**5573753 26S proteasome regulatory subunit 7, psd7 in Aedes aegypti**

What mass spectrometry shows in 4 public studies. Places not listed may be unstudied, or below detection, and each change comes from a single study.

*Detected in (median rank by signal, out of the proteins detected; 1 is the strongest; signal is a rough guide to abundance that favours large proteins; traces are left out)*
  embryo (Aedes aegypti with Wolbachia pipientis)	no. 410 of 1000 (1 study)
  midgut	no. 790 of 2900 (1 study)
  Aag-2 cells	no. 690 of 1400 (1 study)
  larva	no. 580 of 860 (1 study)
  testis (Aedes aegypti with Wolbachia pipientis)	no. 1000 of 2400 (1 study)
  Aag-2 cells (Aedes aegypti with Chikungunya virus)	no. 870 of 1300 (1 study)